Creatine kinase S-type, mitochondrial (CKMT2) in Sus scrofa [F6PU58]

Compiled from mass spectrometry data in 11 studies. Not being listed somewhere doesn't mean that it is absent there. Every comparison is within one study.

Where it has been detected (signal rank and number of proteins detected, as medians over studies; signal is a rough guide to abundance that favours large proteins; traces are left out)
* left ventricle | #12 of 5000 (1 study)
* right ventricle | #20 of 5000 (1 study)
* fermented sausage (Sus scrofa with Lactococcus lactis) | #30 of 1900 (1 study)
* heart left ventricle | #32 of 1300 (1 study)
* right atrium | #86 of 5200 (1 study)
* skeletal muscle | #52 of 1900 (2 studies, 46 to 58)
* heart | #45 of 1400 (1 study)
* heart | #66 of 2400 (1 study)
* vocal fold | #61 of 1600 (1 study)
* left atrium | #130 of 5200 (1 study)
* longissimus dorsi muscle | #220 of 5100 (1 study)
* skeletal muscle | #100 of 780 (1 study)
* stomach pylorus | #460 of 3000 (1 study)
* duodenum | #560 of 3500 (1 study)
* jejunum | #580 of 3500 (1 study)
* distal colon | #800 of 3200 (1 study)
* cecum | #860 of 3500 (1 study)
* proximal colon | #860 of 3500 (1 study)
* stomach fundus | #1200 of 2400 (1 study)
* ileum | #1700 of 3300 (1 study)
* caudate nucleus | #3500 of 5100 (1 study)

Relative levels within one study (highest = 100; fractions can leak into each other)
* left ventricle 100, right ventricle 68, right atrium 32, left atrium 24

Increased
* 6 months vs 0 months old, large-body Lijiang pigs, in longissimus dorsi muscle of large-body Lijiang pigs: 4.5x (n=3)
* 6 months vs 0 months old, small-body Lijiang pigs, in longissimus dorsi muscle of small-body Lijiang pigs: 2.2x (n=3)

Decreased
* Duchenne muscular dystrophy model (DMD exon 52 deletion) vs wild type, in skeletal muscle (tibialis cranialis) of 3.5-month-old pigs: 2.7x (n=3)

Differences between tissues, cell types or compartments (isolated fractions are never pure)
* left atrium vs left ventricle, in heart tissue biopsies of pigs: 4.1x lower (n=3)
* right atrium vs right ventricle, in heart tissue biopsies of pigs: 2.1x lower (n=3)